## gnb4b, Guanine nucleotide-binding protein (G protein), beta polypeptide 4b, Danio rerio

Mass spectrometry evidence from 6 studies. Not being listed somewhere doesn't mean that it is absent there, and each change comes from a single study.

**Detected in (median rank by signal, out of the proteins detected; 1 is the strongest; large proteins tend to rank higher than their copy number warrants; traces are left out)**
* telencephalon: rank 150 of 700 (1 study)
* tectum and habenula: rank 260 of 720 (1 study)
* embryo: rank 550 of 1500 (1 study)
* medulla oblongata: rank 360 of 580 (1 study)
* endothelial cells: rank 1200 of 2000 (1 study)
* PAC2 cells: rank 3700 of 6400 (1 study)
* larval trunk: rank 3500 of 5700 (1 study)

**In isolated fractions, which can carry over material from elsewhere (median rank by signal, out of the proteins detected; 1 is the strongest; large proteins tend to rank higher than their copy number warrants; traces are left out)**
* brain, myelin: rank 98 of 480 (1 study)